Title: cysl-4 Cysteine synthase in Caenorhabditis elegans [O16284]

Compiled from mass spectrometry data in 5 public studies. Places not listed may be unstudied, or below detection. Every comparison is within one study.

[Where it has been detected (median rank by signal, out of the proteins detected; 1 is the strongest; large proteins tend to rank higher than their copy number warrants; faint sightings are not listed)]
• whole body; rank 1700 of 5100 (3 studies, 1700 to 2200)
• whole organism; rank 1800 of 4300 (2 studies, 1200 to 2300)

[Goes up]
• day 5 vs day 1 of adulthood, wild type, in whole adult C. elegans worms: 3-fold (n=4)
• day 15 vs day 1 of adulthood, wild type, in whole adult C. elegans worms: 1.6-fold (n=4)
• daf-2(e1370) vs wild type, both at day 15 of adulthood, in whole adult C. elegans worms: 2-fold (n=4)